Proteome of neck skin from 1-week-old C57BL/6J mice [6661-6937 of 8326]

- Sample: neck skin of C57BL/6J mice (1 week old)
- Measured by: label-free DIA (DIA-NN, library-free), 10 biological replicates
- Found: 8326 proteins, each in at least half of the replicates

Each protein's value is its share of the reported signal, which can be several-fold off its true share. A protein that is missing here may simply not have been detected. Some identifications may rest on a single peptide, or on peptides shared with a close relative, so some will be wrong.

Inpp5k (Inositol polyphosphate 5-phosphatase K): 5 ppm, found in 9 of 10; Gramd4 (GRAM domain-containing protein 4): 5 ppm; Agtr2 (Type-2 angiotensin II receptor): 5 ppm; Gata3 (Trans-acting T-cell-specific transcription factor GATA-3): 5 ppm; Med18 (Mediator of RNA polymerase II transcription subunit 18): 5 ppm, found in 5 of 10; Smpx (Small muscular protein): 5 ppm, found in 7 of 10; Tp53rkb (EKC/KEOPS complex subunit Tp53rkb): 5 ppm; 0610012G03Rik (RIKEN cDNA 0610012G03 gene): 5 ppm; Zbtb7b (Zinc finger and BTB domain-containing protein 7B): 5 ppm; Cadm3 (Cell adhesion molecule 3): 5 ppm; Znrf2 (E3 ubiquitin-protein ligase ZNRF2): 5 ppm; Mkln1 (Muskelin): 5 ppm; Cenpe (Centromere-associated protein E): 5 ppm; Usp22 (Ubiquitin carboxyl-terminal hydrolase 22): 5 ppm, found in 8 of 10; Smg6 (Telomerase-binding protein EST1A): 5 ppm.
Usp40 (Ubiquitin carboxyl-terminal hydrolase 40): 5 ppm; Timmdc1 (Complex I assembly factor TIMMDC1, mitochondrial): 5 ppm; Ift25 (Intraflagellar transport protein 25 homolog): 5 ppm; Kit (Mast/stem cell growth factor receptor Kit): 5 ppm; Rbck1 (RanBP-type and C3HC4-type zinc finger-containing protein 1): 5 ppm, found in 8 of 10; Pop7 (Ribonuclease P protein subunit p20): 5 ppm; Zfp384 (Zinc finger protein 384): 5 ppm; Rxrb (Retinoic acid receptor RXR-beta): 5 ppm; Krtcap2 (Dolichyl-diphosphooligosaccharide--protein glycosyltransferase subunit KCP2): 5 ppm; rp9 (Retinitis pigmentosa 9 protein homolog): 5 ppm; Uvrag (UV radiation resistance-associated protein): 5 ppm; Poc5 (Centrosomal protein POC5): 5 ppm, found in 7 of 10; Ube2s (Ubiquitin-conjugating enzyme E2 S): 5 ppm; Ahsa2 (Activator of 90 kDa heat shock protein ATPase homolog 2): 5 ppm, found in 6 of 10; Cfap36 (Cilia- and flagella-associated protein 36): 5 ppm.
Caskin1 (Caskin-1): 5 ppm, found in 6 of 10; Efhc2 (EF-hand domain-containing family member C2): 5 ppm; Arhgef40 (Rho guanine nucleotide exchange factor 40): 5 ppm; Ppp1r3a (Protein phosphatase 1 regulatory subunit 3A): 5 ppm, found in 6 of 10; Eral1 (GTPase Era, mitochondrial): 5 ppm; Klhl22 (Kelch-like protein 22): 5 ppm; Uprt (Uracil phosphoribosyltransferase homolog): 5 ppm; Skint9 (Selection and upkeep of intraepithelial T-cells protein 9): 5 ppm, found in 8 of 10; Acot4 (Peroxisomal succinyl-coenzyme A thioesterase): 4.9 ppm, found in 7 of 10; Rbm15b (Putative RNA-binding protein 15B): 4.9 ppm; Glb1l2 (Beta-galactosidase-1-like protein 2): 4.9 ppm, found in 7 of 10; Klk11 (Kallikrein-11): 4.9 ppm; Wdr81 (WD repeat-containing protein 81): 4.9 ppm; Arhgef17 (Rho guanine nucleotide exchange factor 17): 4.9 ppm; Kdelr2 (ER lumen protein-retaining receptor 2): 4.9 ppm.
Znf385a (Zinc finger protein 385A): 4.9 ppm; Prdx6b (Peroxiredoxin-6): 4.9 ppm, found in 9 of 10; Chd1l (Chromodomain-helicase-DNA-binding protein 1-like): 4.9 ppm; Lrrc8c (Volume-regulated anion channel subunit LRRC8C): 4.9 ppm; C5 (Complement C5): 4.9 ppm; Tjap1 (Tight junction-associated protein 1): 4.9 ppm; Ttc33 (Tetratricopeptide repeat protein 33): 4.9 ppm; Ap4m1 (AP-4 complex subunit mu-1): 4.9 ppm; Cnst (Consortin): 4.9 ppm; Crtc3 (CREB-regulated transcription coactivator 3): 4.9 ppm; Ears2 (Nondiscriminating glutamyl-tRNA synthetase EARS2, mitochondrial): 4.9 ppm; Zmym2 (Zinc finger MYM-type protein 2): 4.9 ppm; Cd276 (CD276 antigen): 4.9 ppm; Cpxm1 (Probable carboxypeptidase X1): 4.9 ppm, found in 9 of 10; Ferry3 (FERRY endosomal RAB5 effector complex subunit 3): 4.9 ppm.
Cwc25 (Pre-mRNA-splicing factor CWC25 homolog): 4.9 ppm; Heatr6 (HEAT repeat-containing protein 6): 4.9 ppm; Rims2 (Regulating synaptic membrane exocytosis protein 2): 4.9 ppm, found in 6 of 10; Ahdc1 (Transcription factor Gibbin): 4.9 ppm; Coro6 (Coronin-6): 4.9 ppm; Mknk1 (MAP kinase-interacting serine/threonine-protein kinase 1): 4.9 ppm; Rtn4ip1 (NAD(P)H oxidoreductase RTN4IP1, mitochondrial): 4.9 ppm; Ajuba (LIM domain-containing protein ajuba): 4.9 ppm; Rchy1 (RING finger and CHY zinc finger domain-containing protein 1): 4.9 ppm; Trav14d-1 (T cell receptor alpha variable 14D-1): 4.9 ppm; Ighv5-17 (Immunoglobulin heavy variable 5-17): 4.8 ppm, found in 8 of 10; Tcf3 (Transcription factor E2-alpha): 4.8 ppm; Ecd (Protein ecdysoneless homolog): 4.8 ppm; Pikfyve (1-phosphatidylinositol 3-phosphate 5-kinase): 4.8 ppm; Pard6g (Partitioning defective 6 homolog gamma): 4.8 ppm.
Fam47e (Family with sequence similarity 47, member E): 4.8 ppm, found in 9 of 10; Map3k4 (Mitogen-activated protein kinase kinase kinase 4): 4.8 ppm; Slc30a5 (Proton-coupled zinc antiporter SLC30A5): 4.8 ppm; Prkar1b (cAMP-dependent protein kinase type I-beta regulatory subunit): 4.8 ppm; Tnrc6b (Trinucleotide repeat-containing gene 6B protein): 4.8 ppm; Pias1 (E3 SUMO-protein ligase PIAS1): 4.8 ppm; Hscb (Iron-sulfur cluster co-chaperone protein HscB): 4.8 ppm, found in 8 of 10; Spen (Msx2-interacting protein): 4.8 ppm; Magi3 (Membrane-associated guanylate kinase, WW and PDZ domain-containing protein 3): 4.8 ppm, found in 8 of 10; Scgb2b2 (Secretoglobin family 2B member 2): 4.8 ppm; Apcs (Serum amyloid P-component): 4.8 ppm; Ss18 (Protein SSXT): 4.8 ppm; AU041133 (Expressed sequence AU041133): 4.8 ppm, found in 5 of 10; Tsc2 (Tuberin): 4.8 ppm; Foxo3 (Forkhead box protein O3): 4.8 ppm.
Lrp6 (Low-density lipoprotein receptor-related protein 6): 4.8 ppm; Sec22a (Vesicle-trafficking protein SEC22a): 4.8 ppm; Cdk17 (Cyclin-dependent kinase 17): 4.8 ppm, found in 7 of 10; Dglucy (D-glutamate cyclase, mitochondrial): 4.8 ppm, found in 8 of 10; Chchd5 (Coiled-coil-helix-coiled-coil-helix domain-containing protein 5): 4.8 ppm; Kifc3 (Kinesin-like protein KIFC3): 4.8 ppm; Scyl3 (Protein-associating with the carboxyl-terminal domain of ezrin): 4.8 ppm; Jtb (Protein JTB): 4.8 ppm; Mndal (Myeloid cell nuclear differentiation antigen-like protein): 4.8 ppm, found in 9 of 10; Garre1 (Granule-associated Rac and RHOG effector 1): 4.8 ppm; Plac9 (Placenta-specific protein 9): 4.8 ppm; Sumf1 (Formylglycine-generating enzyme): 4.8 ppm; Tecpr1 (Tectonin beta-propeller repeat-containing protein 1): 4.8 ppm; Ercc3 (General transcription and DNA repair factor IIH helicase/translocase subunit XPB): 4.8 ppm; Pan3 (PAN2-PAN3 deadenylation complex subunit Pan3): 4.8 ppm.
Nmd3 (60S ribosomal export protein NMD3): 4.8 ppm; Fhip1b (FHF complex subunit HOOK-interacting protein 1B): 4.8 ppm; Znf652 (Zinc finger protein 652): 4.8 ppm, found in 7 of 10; Mrps10 (Small ribosomal subunit protein uS10m): 4.8 ppm; Cpne8 (Copine-8): 4.8 ppm; Parp10 (Protein mono-ADP-ribosyltransferase PARP10): 4.8 ppm, found in 8 of 10; Dennd1a (DENN domain-containing protein 1A): 4.7 ppm; Nedd1 (Protein NEDD1): 4.7 ppm; Med8 (Mediator of RNA polymerase II transcription subunit 8): 4.7 ppm, found in 9 of 10; Cmc1 (COX assembly mitochondrial protein homolog): 4.7 ppm, found in 6 of 10; Ric1 (Guanine nucleotide exchange factor subunit RIC1): 4.7 ppm; Met (Hepatocyte growth factor receptor): 4.7 ppm, found in 9 of 10; Mib1 (E3 ubiquitin-protein ligase MIB1): 4.7 ppm; Stk11 (Serine/threonine-protein kinase STK11): 4.7 ppm; Mier1 (Mesoderm induction early response protein 1): 4.7 ppm.
Gpn3 (GPN-loop GTPase 3): 4.7 ppm; Il36g (Interleukin-36 gamma): 4.7 ppm, found in 8 of 10; Tsen15 (tRNA-splicing endonuclease subunit Sen15): 4.7 ppm; Maged1 (Melanoma-associated antigen D1): 4.7 ppm; Dync2h1 (Cytoplasmic dynein 2 heavy chain 1): 4.7 ppm; Dgat2 (Diacylglycerol O-acyltransferase 2): 4.7 ppm; Stk10 (Serine/threonine-protein kinase 10): 4.7 ppm; Nol8 (Nucleolar protein 8): 4.7 ppm; Mcur1 (Mitochondrial calcium uniporter regulator 1): 4.7 ppm; Gm1553 (Lacrein): 4.7 ppm, found in 6 of 10; Prkag2 (5'-AMP-activated protein kinase subunit gamma-2): 4.7 ppm, found in 9 of 10; Chd1 (Chromodomain-helicase-DNA-binding protein 1): 4.7 ppm; Mief1 (Mitochondrial dynamics protein MID51): 4.7 ppm; Coa6 (Cytochrome c oxidase assembly factor 6 homolog): 4.7 ppm; Dennd6a (Protein DENND6A): 4.7 ppm.
Ufsp1 (Ufm1-specific protease 1): 4.7 ppm; C1qtnf6 (Complement C1q tumor necrosis factor-related protein 6): 4.7 ppm; Matn4 (Matrilin-4): 4.7 ppm, found in 7 of 10; Exoc6 (Exocyst complex component 6): 4.7 ppm, found in 9 of 10; Mars2 (Methionine--tRNA ligase, mitochondrial): 4.7 ppm; Pard3b (Partitioning defective 3 homolog B): 4.7 ppm; Irf5 (Interferon regulatory factor 5): 4.6 ppm; Akap10 (A-kinase anchor protein 10, mitochondrial): 4.6 ppm; Tmem256 (Transmembrane protein 256): 4.6 ppm; Ift70b (Intraflagellar transport protein 70B): 4.6 ppm; Steep1 (STING ER exit protein): 4.6 ppm, found in 8 of 10; Rtl8b (CAAX box 1 homolog A (Human)): 4.6 ppm, found in 7 of 10; Vnn1 (Pantetheinase): 4.6 ppm; Nme4 (Nucleoside diphosphate kinase, mitochondrial): 4.6 ppm; Kif2c (Kinesin-like protein KIF2C): 4.6 ppm.
Cmklr1 (Chemerin-like receptor 1): 4.6 ppm, found in 8 of 10; Vill (Villin-like protein): 4.6 ppm, found in 7 of 10; Sec61a2 (Protein transport protein Sec61 subunit alpha isoform 2): 4.6 ppm, found in 9 of 10; Icoslg (ICOS ligand): 4.6 ppm; Limd2 (LIM domain-containing protein 2): 4.6 ppm; Iffo2 (Intermediate filament family orphan 2): 4.6 ppm; Samd4a (Protein Smaug homolog 1): 4.6 ppm; Malsu1 (Mitochondrial assembly of ribosomal large subunit protein 1): 4.6 ppm; Dhrs13 (Dehydrogenase/reductase SDR family member 13): 4.6 ppm; Fbxo7 (F-box only protein 7): 4.6 ppm, found in 6 of 10; Med25 (Mediator of RNA polymerase II transcription subunit 25): 4.6 ppm; Zwilch (Protein zwilch homolog): 4.6 ppm; Stard7 (StAR-related lipid transfer protein 7, mitochondrial): 4.6 ppm, found in 7 of 10; Q5EBG8 (Uncharacterized protein C1orf50 homolog): 4.6 ppm; Apba1 (Amyloid-beta A4 precursor protein-binding family A member 1): 4.6 ppm.
Taok2 (Serine/threonine-protein kinase TAO2): 4.6 ppm; Dhx37 (DEAH (Asp-Glu-Ala-His) box polypeptide 37): 4.6 ppm; Nsd3 (Histone-lysine N-methyltransferase NSD3): 4.6 ppm; Ksr1 (Kinase suppressor of Ras 1): 4.6 ppm; Stat5a (Signal transducer and activator of transcription 5A): 4.6 ppm, found in 8 of 10; Ccpg1 (Cell cycle progression protein 1): 4.6 ppm; Rhoj (Rho-related GTP-binding protein RhoJ): 4.6 ppm; Smg7 (Nonsense-mediated mRNA decay factor SMG7): 4.6 ppm; Pex11g (Peroxisomal membrane protein 11C): 4.5 ppm; Ppp4r3b (Serine/threonine-protein phosphatase 4 regulatory subunit 3B): 4.5 ppm; Nubp1 (Cytosolic Fe-S cluster assembly factor NUBP1): 4.5 ppm; Med27 (Mediator of RNA polymerase II transcription subunit 27): 4.5 ppm; Kat8 (Histone acetyltransferase KAT8): 4.5 ppm, found in 9 of 10; Siglec5 (Sialic acid-binding Ig-like lectin 5): 4.5 ppm, found in 5 of 10; Col6a5 (Collagen alpha-5(VI) chain): 4.5 ppm, found in 9 of 10.
Ift140 (Intraflagellar transport protein 140 homolog): 4.5 ppm; Gabpb2 (GA-binding protein subunit beta-2): 4.5 ppm; Crybg3 (Beta/gamma crystallin domain-containing protein 3): 4.5 ppm; Atg12 (Ubiquitin-like protein ATG12): 4.5 ppm; Arap3 (Arf-GAP with Rho-GAP domain, ANK repeat and PH domain-containing protein 3): 4.5 ppm, found in 9 of 10; Fcgr3 (Low affinity immunoglobulin gamma Fc region receptor III): 4.5 ppm, found in 9 of 10; Atraid (All-trans retinoic acid-induced differentiation factor): 4.5 ppm, found in 7 of 10; CEFIP (Cardiac-enriched FHL2-interacting protein): 4.5 ppm, found in 5 of 10; Dennd5a (DENN domain-containing protein 5A): 4.5 ppm, found in 7 of 10; H2-T23 (H-2 class I histocompatibility antigen, D-37 alpha chain): 4.5 ppm; Snx21 (Sorting nexin-21): 4.5 ppm; Slc38a2 (Sodium-coupled neutral amino acid symporter 2): 4.5 ppm; Tpst1 (Protein-tyrosine sulfotransferase 1): 4.5 ppm; Crocc (Rootletin): 4.5 ppm; Pgap3 (GPI-specific phospholipase A2-like PGAP3): 4.5 ppm.
Smc6 (Structural maintenance of chromosomes protein 6): 4.5 ppm; Atg2b (Autophagy-related protein 2 homolog B): 4.5 ppm; Tmem260 (Protein O-mannosyl-transferase TMEM260): 4.5 ppm; Casc3 (Protein CASC3): 4.5 ppm; Rint1 (RAD50-interacting protein 1): 4.5 ppm; Ankrd10 (Ankyrin repeat domain-containing protein 10): 4.5 ppm, found in 8 of 10; Fads2 (Acyl-CoA 6-desaturase): 4.5 ppm; Riok2 (Serine/threonine-protein kinase RIO2): 4.5 ppm; Bcat1 (Branched-chain-amino-acid aminotransferase, cytosolic): 4.5 ppm, found in 8 of 10; Hdac10 (Polyamine deacetylase HDAC10): 4.5 ppm; Ddr1 (Epithelial discoidin domain-containing receptor 1): 4.5 ppm, found in 9 of 10; Tada1 (Transcriptional adapter 1): 4.5 ppm, found in 9 of 10; Gna14 (Guanine nucleotide-binding protein subunit alpha-14): 4.5 ppm, found in 8 of 10; Dock4 (Dedicator of cytokinesis protein 4): 4.5 ppm; Cep41 (Centrosomal protein of 41 kDa): 4.4 ppm.
DSCC1 (Sister chromatid cohesion protein DCC1): 4.4 ppm; Naa80 (N-alpha-acetyltransferase 80): 4.4 ppm, found in 9 of 10; Ap5m1 (AP-5 complex subunit mu-1): 4.4 ppm, found in 9 of 10; Cyp17a1 (Steroid 17-alpha-hydroxylase/17,20 lyase): 4.4 ppm, found in 9 of 10; Phrf1 (PHD and RING finger domain-containing protein 1): 4.4 ppm; Anln (Anillin): 4.4 ppm; Psmg4 (Proteasome assembly chaperone 4): 4.4 ppm; Camsap2 (Calmodulin-regulated spectrin-associated protein 2): 4.4 ppm; Cmya5 (Cardiomyopathy-associated protein 5): 4.4 ppm, found in 7 of 10; Dpcd (Protein DPCD): 4.4 ppm; Gnptg (N-acetylglucosamine-1-phosphotransferase subunit gamma): 4.4 ppm; Pcnx3 (Pecanex-like protein 3): 4.4 ppm; Nagpa (N-acetylglucosamine-1-phosphodiester alpha-N-acetylglucosaminidase): 4.4 ppm; Gfpt2 (Glutamine--fructose-6-phosphate aminotransferase [isomerizing] 2): 4.4 ppm; Slc16a10 (Monocarboxylate transporter 10): 4.4 ppm.
Peg3 (Paternally-expressed gene 3 protein): 4.4 ppm; Ddx51 (ATP-dependent RNA helicase DDX51): 4.4 ppm; Pptc7 (Protein phosphatase PTC7 homolog): 4.4 ppm; Wdr41 (WD repeat-containing protein 41): 4.4 ppm; Nr2c1 (Nuclear receptor subfamily 2 group C member 1): 4.4 ppm, found in 5 of 10; Zfp9 (Zinc finger protein 9): 4.4 ppm, found in 7 of 10; C1qc (Complement C1q subcomponent subunit C): 4.4 ppm, found in 8 of 10; C2cd2l (Phospholipid transfer protein C2CD2L): 4.4 ppm; Usp6nl (USP6 N-terminal-like protein): 4.4 ppm; Mrpl33 (Large ribosomal subunit protein bL33m): 4.4 ppm; Acaa1b (3-ketoacyl-CoA thiolase B, peroxisomal): 4.4 ppm; Ep300 (Histone acetyltransferase p300): 4.4 ppm; Tha1 (L-threonine aldolase): 4.4 ppm; Pias4 (E3 SUMO-protein ligase PIAS4): 4.4 ppm; Ap1ar (AP1AR): 4.4 ppm.
Fat2 (Protocadherin Fat 2): 4.4 ppm, found in 9 of 10; Timp2 (Metalloproteinase inhibitor 2): 4.4 ppm; Snx29 (Sorting nexin-29): 4.4 ppm; Jph2 (Junctophilin-2): 4.4 ppm; Mocs1 (Molybdenum cofactor biosynthesis protein 1): 4.4 ppm; Dapk2 (Death-associated protein kinase 2): 4.4 ppm; Igtp (Immunity-related GTPase family M protein 3): 4.4 ppm; Ugcg (Ceramide glucosyltransferase): 4.4 ppm; Adam9 (Disintegrin and metalloproteinase domain-containing protein 9): 4.3 ppm; Utp11 (Probable U3 small nucleolar RNA-associated protein 11): 4.3 ppm; Dtnbp1 (Dysbindin): 4.3 ppm; Slc15a4 (Solute carrier family 15 member 4): 4.3 ppm; Arfrp1 (ADP-ribosylation factor-related protein 1): 4.3 ppm, found in 9 of 10; Madd (MAP kinase-activating death domain protein): 4.3 ppm, found in 9 of 10; Lrsam1 (E3 ubiquitin-protein ligase LRSAM1): 4.3 ppm.
Prex1 (Phosphatidylinositol 3,4,5-trisphosphate-dependent Rac exchanger 1 protein): 4.3 ppm; Fry (Protein furry homolog): 4.3 ppm; Tesl1 (Testin): 4.3 ppm; Dhtkd1 (2-oxoadipate dehydrogenase complex component E1): 4.3 ppm, found in 8 of 10; Ak6 (Adenylate kinase isoenzyme 6): 4.3 ppm; Chuk (Inhibitor of nuclear factor kappa-B kinase subunit alpha): 4.3 ppm; Pcf11 (Pre-mRNA cleavage complex 2 protein Pcf11): 4.3 ppm; Gm55359 (Complex1_LYR_dom domain-containing protein): 4.3 ppm, found in 8 of 10; Ralgps2 (Ras-specific guanine nucleotide-releasing factor RalGPS2): 4.3 ppm; Kank4 (KN motif and ankyrin repeat domain-containing protein 4): 4.3 ppm; Igkv5-48 (Immunoglobulin kappa variable 5-48): 4.3 ppm; Ddx31 (ATP-dependent DNA helicase DDX31): 4.3 ppm; Aktip (AKT-interacting protein): 4.3 ppm; Gpr180 (Integral membrane protein GPR180): 4.3 ppm; Ddx59 (Probable ATP-dependent RNA helicase DDX59): 4.3 ppm.
Kdm1b (Lysine-specific histone demethylase 1B): 4.3 ppm; Amz2 (Archaemetzincin-2): 4.3 ppm; Pus7l (Pseudouridylate synthase PUS7L): 4.3 ppm, found in 9 of 10; Pik3r2 (Phosphatidylinositol 3-kinase regulatory subunit beta): 4.3 ppm; Sytl2 (Synaptotagmin-like protein 2): 4.3 ppm; Abi2 (Abl interactor 2): 4.3 ppm, found in 7 of 10; Arhgap31 (Rho GTPase-activating protein 31): 4.3 ppm.